# Trichomonas vaginalis G3 carrying Mycoplasma hominis: acidic pH 5.1 versus standard pH 5.9

Trichomonas vaginalis is a human urogenital parasite whose usual home, the vagina, is mildly acidic. Parasites of the G3 strain, which carries the bacterial endosymbiont Mycoplasma hominis, were grown for 12 days at pH 5.1 or at the standard pH of 5.9. The parasites were then compared whole. Acidic growth was reported to make them adhere to and kill host cells more readily.

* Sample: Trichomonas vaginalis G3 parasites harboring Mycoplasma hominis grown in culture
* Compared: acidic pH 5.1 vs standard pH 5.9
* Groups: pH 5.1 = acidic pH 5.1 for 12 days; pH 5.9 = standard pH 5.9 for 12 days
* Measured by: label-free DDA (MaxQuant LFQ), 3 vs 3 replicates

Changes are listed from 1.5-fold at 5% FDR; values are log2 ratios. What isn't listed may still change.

Of 413 proteins compared, 64 were higher and 50 lower in “pH 5.1” than in “pH 5.9”.

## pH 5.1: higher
* KAI5525865.1 (I/LWEQ domain family); +4.5, 3/3 agree, q=6e-05
* KAI5531173.1 (actin filament capping); +3.8, 3/3 agree, q=0.003
* KAI5516985.1 (AP65-2 adhesin / malic enzyme); +3.6, 3/3 agree, q=0.0005
* KAI5489209.1 (AP65-1 adhesin / malic enzyme); +2.5, 3/3 agree, q=7e-05
* KAI5529331.1 (UTP--glucose-1-phosphate uridylyltransferase family); +2.5, 3/3 agree, q=0.0002
* KAI5544564.1 (calponin homology domain-containing protein, DDB G0272472-related family); +2.3, 3/3 agree, q=7e-05
* KAI5513455.1 (NADPH-dependent butanol dehydrogenase domain-containing protein); +2.3, 3/3 agree, q=0.0005
* KAI5531214.1 (rubrerythrin family); +2.1, 3/3 agree, q=0.001
* KAI5511481.1 (MIP02973P family); +2.0, 3/3 agree, q=0.006
* KAI5542838.1 (acetyl-CoA hydrolase family); +1.8, 3/3 agree, q=0.005
* KAI5522751.1 (unspecified product); +1.6, 3/3 agree, q=0.001
* KAI5485712.1 (superoxide dismutase); +1.6, 3/3 agree, q=0.0005
* KAI5504617.1 (mitochondrial transport); +1.5, 3/3 agree, q=0.001
* KAI5506262.1 (succinyl CoA synthetase-2 alpha subunit); +1.5, 3/3 agree, q=0.04
* KAI5503403.1 (cytoskeletal anchoring); +1.4, 3/3 agree, q=0.007
* KAI5541027.1 (PEP carboxykin GTP family); +1.4, 3/3 agree, q=0.001
* KAI5503366.1 (glyceraldehyde-3-phosphate dehydrogenase (NAD(P)+) (phosphorylating) protein); +1.4, 2/2 agree, q=0.007
* KAI5529639.1 (leishmanolysin-like peptidase family); +1.4, 3/3 agree, q=0.01
* KAI5513407.1 (microtubule binding); +1.3, 3/3 agree, q=0.02
* KAI5519123.1 (armadillo (ARM) repeat-containing protein family); +1.2, 3/3 agree, q=0.02
* KAI5487323.1 (unspecified product); +1.2, 3/3 agree, q=0.002
* KAI5514815.1 (protein ubiquitination); +1.2, 3/3 agree, q=0.003
* KAI5506746.1 (actin filament capping); +1.1, 3/3 agree, q=0.01
* KAI5530229.1 (regulation of pentose-phosphate shunt); +1.1, 3/3 agree, q=0.003
* KAI5528428.1 (Clan MH, family M20, peptidase T-like metallopeptidase); +1.1, 3/3 agree, q=0.003
* KAI5531608.1 (TBP aldolase IIB domain protein domain-containing protein); +1.0, 3/3 agree, q=0.008
* KAI5547747.1 (phosphomannomutase 45a family); +1.0, 3/3 agree, q=0.01
* KAI5494062.1 (enolase); +1.0, 3/3 agree, q=0.002
* KAI5525495.1 (glyceraldehyde-3-phosphate dehydrogenase (NAD(P)+) (phosphorylating) protein); +1.0, 3/3 agree, q=0.02
* KAI5488248.1 (alpha actinin-3); +1.0, 3/3 agree, q=0.002
* KAI5502785.1 (coronin family); +1.0, 3/3 agree, q=0.002
* KAI5492981.1 (WD repeat-containing protein 1 family); +1.0, 3/3 agree, q=0.002
* KAI5547536.1 (transaldolase family); +0.9, 3/3 agree, q=0.003
* KAI5490448.1 (alpha-actinin); +0.9, 3/3 agree, q=0.005
* KAI5505932.1 (succinyl-CoA synthetase beta-subunit); +0.9, 3/3 agree, q=0.02
* KAI5533756.1 (Cullin family); +0.9, 3/3 agree, q=0.02
* KAI5492786.1 (pyrophosphate--fructose 6-phosphate 1-phosphotransferase 2 (PFP2)); +0.9, 3/3 agree, q=0.006
* KAI5549762.1 (actin); +0.9, 3/3 agree, q=0.003
* KAI5550532.1 (actin filament binding); +0.8, 3/3 agree, q=0.004
* KAI5487173.1 (threonyl-tRNA synthase family); +0.8, 3/3 agree, q=0.006
* KAI5550870.1 (Arp2/3 complex binding); +0.8, 3/3 agree, q=0.007
* KAI5518989.1 (nitrate, formate, iron dehydrogenase); +0.8, 3/3 agree, q=0.02
* KAI5539292.1 (phosphoglycerate kinase family); +0.7, 3/3 agree, q=0.006
* KAI5486387.1 (G-protein beta/gamma-subunit complex binding); +0.7, 3/3 agree, q=0.05
* KAI5513829.1 (succinyl-CoA synthetase beta-subunit); +0.6, 3/3 agree, q=0.01

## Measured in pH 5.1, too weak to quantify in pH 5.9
* KAI5534259.1 (profilin (actin-binding protein) family); 3/3 replicates
* KAI5504009.1 (NAC domain family); 3/3 replicates
* KAI5547028.1 (large ribosomal subunit rRNA binding); 3/3 replicates
* KAI5529324.1 (cation-transporting ATPase); 3/3 replicates
* KAI5513791.1 (AP65-2 adhesin / malic enzyme); 3/3 replicates
* KAI5554242.1 (structural constituent of ribosome); 3/3 replicates
* KAI5487819.1 (nitroreductase family); 3/3 replicates
* KAI5547943.1 (hydrogenosomal NADH dehydrogenase 24 kDa subunit); 3/3 replicates
* KAI5493081.1 (structural constituent of ribosome); 3/3 replicates
* KAI5507737.1 (proton-transporting ATPase activity, rotational mechanism); 3/3 replicates
* KAI5499067.1 (Transcriptional regulator); 3/3 replicates
* KAI5490193.1 (deoxynucleoside kinase family); 3/3 replicates
* KAI5528079.1 (RanBD1 domain-containing protein); 3/3 replicates
* KAI5495838.1; 3/3 replicates
* KAI5538449.1 (BAR/IMD domain-like family); 3/3 replicates
* KAI5553060.1 (Neurofilament heavy polypeptide); 3/3 replicates
* KAI5493575.1 (translational elongation); 3/3 replicates
* KAI5553791.1 (acetylornithine deacetylase family); 3/3 replicates
* KAI5506895.1 (glucosylceramidase protein); 3/3 replicates

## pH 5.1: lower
* KAI5494769.1 (lactate dehydrogenase family protein); -8.7, 2/2 agree, q=2e-05
* KAI5514045.1 (beta-eliminating lyase); -3.4, 3/3 agree, q=2e-05
* KAI5482946.1 (NADPH-dependent butanol dehydrogenase); -3.1, 3/3 agree, q=2e-05
* KAI5497251.1 (endoribonuclease L-PSP family); -2.0, 3/3 agree, q=0.001
* KAI5554086.1 (amino acid aminotransferase family); -1.8, 3/3 agree, q=0.0005
* KAI5551992.1 (histone H2B); -1.6, 3/3 agree, q=0.004
* KAI5551673.1 (cytosolix non-specific dipeptidase family); -1.5, 3/3 agree, q=0.007
* KAI5497328.1 (protein transport); -1.5, 3/3 agree, q=0.001
* KAI5542562.1 (ornithine carbamoyltransferase protein); -1.5, 3/3 agree, q=0.0006
* KAI5554092.1 (PEP carboxykin GTP family); -1.4, 3/3 agree, q=0.002
* KAI5526534.1 (thioredoxin peroxidase); -1.3, 3/3 agree, q=0.004
* KAI5484639.1 (aspartate aminotransferase yhdr-related family); -1.2, 3/3 agree, q=0.006
* KAI5496699.1 (ATP-dependent RNA helicase DBP3 family); -1.1, 3/3 agree, q=0.005
* KAI5525141.1 (mannose-6-phosphate receptor family member family); -1.0, 3/3 agree, q=0.004
* KAI5501754.1 (IQCJ-SCHIP1 domain-containing protein); -1.0, 2/2 agree, q=0.01
* KAI5517567.1 (C2 domain-containing protein family); -1.0, 3/3 agree, q=0.006
* KAI5520436.1 (adaptin, alpha/gamma/epsilon family); -1.0, 2/2 agree, q=0.01
* KAI5492631.1 (microtubule binding); -1.0, 3/3 agree, q=0.01
* KAI5513929.1 (cysteine proteinase); -0.9, 3/3 agree, q=0.01
* KAI5508301.1 (alcohol dehydrogenase YQHD family); -0.9, 3/3 agree, q=0.002
* KAI5503648.1 (endoribonuclease L-PSP family); -0.9, 3/3 agree, q=0.04
* KAI5523581.1 (carbamate kinase); -0.9, 3/3 agree, q=0.002
* KAI5541270.1 (transketolase 1-related family); -0.9, 3/3 agree, q=0.003
* KAI5552828.1 (vacuolar protein sorting-associated protein 35 family); -0.9, 2/2 agree, q=0.05
* KAI5493065.1 (Clan CA, family C1, cathepsin L-like cysteine peptidase); -0.9, 3/3 agree, q=0.01
* KAI5489423.1 (6-phosphogluconate dehydrogenase family); -0.8, 3/3 agree, q=0.03
* KAI5534966.1 (rRNA binding); -0.8, 3/3 agree, q=0.006
* KAI5512493.1 (GTPase protein); -0.8, 3/3 agree, q=0.05
* KAI5496683.1 (dynein light chain binding); -0.8, 2/2 agree, q=0.04
* KAI5516526.1 (uridine phosphorylase protein); -0.7, 3/3 agree, q=0.007
* KAI5484415.1 (pyruvate kinase protein); -0.7, 3/3 agree, q=0.01
* KAI5488459.1 (XAA-PRO dIpeptidase family); -0.7, 3/3 agree, q=0.02
* KAI5515514.1 (RNA binding); -0.7, 3/3 agree, q=0.01
* KAI5549763.1 (superoxide dismutase); -0.7, 3/3 agree, q=0.02
* KAI5497243.1 (26S proteasome regulatory subunit family); -0.7, 2/2 agree, q=0.04
* KAI5546824.1 (40S ribosomal protein S25); -0.6, 3/3 agree, q=0.02
* KAI5533521.1 (ribosomal protein L5); -0.6, 3/3 agree, q=0.02

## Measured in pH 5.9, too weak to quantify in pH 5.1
* KAI5509534.1 (NADP-specific glutamate dehydrogenase 1-related family); 3/3 replicates
* KAI5503487.1 (Prismane protein-like family); 3/3 replicates
* KAI5521474.1 (pyruvate, phosphate dikinase protein); 3/3 replicates
* KAI5510348.1 (protein of unknown function (DUF542)); 3/3 replicates
* KAI5523371.1 (dehydrogenase 1-related family); 3/3 replicates
* KAI5486407.1 (glutaredoxin domain-containing protein); 3/3 replicates
* KAI5551793.1 (protein of unknown function (DUF542)); 3/3 replicates
* KAI5547948.1 (structural constituent of ribosome); 3/3 replicates
* KAI5541100.1 (4-carboxymuconolactone decarboxylase family protein family); 3/3 replicates
* KAI5522855.1 (flavodoxin-like fold); 3/3 replicates
* KAI5534149.1 (ribosome localization); 3/3 replicates
* KAI5547527.1 (phosphomannomutase 45a family); 3/3 replicates
* KAI5525023.1 (unfolded protein binding); 3/3 replicates

Many proteins that rise at pH 5.1 belong to the actin cytoskeleton: an I/LWEQ (talin-like) domain protein, actin-capping and calponin-homology proteins, and actin itself. Parasites use this machinery when they flatten and attach to host cells. The AP65-1 and AP65-2 adhesins, which are malic enzyme paralogues of the hydrogenosome, also rise, while lactate dehydrogenase falls sharply.